== Paracoccidioides brasiliensis PADG_04059, 2-phosphoglycerate dehydratase ==

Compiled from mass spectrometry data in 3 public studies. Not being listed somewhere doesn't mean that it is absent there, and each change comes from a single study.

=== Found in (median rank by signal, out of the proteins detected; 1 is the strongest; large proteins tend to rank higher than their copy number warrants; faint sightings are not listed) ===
  yeast cells: rank 2 of 1200 (1 study)
  cultured cells: rank 3 of 1000 (2 studies)

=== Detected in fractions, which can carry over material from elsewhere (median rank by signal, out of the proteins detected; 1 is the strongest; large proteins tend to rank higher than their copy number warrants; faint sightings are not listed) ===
  cultured cells, extracellular vesicles: rank 24 of 660 (1 study)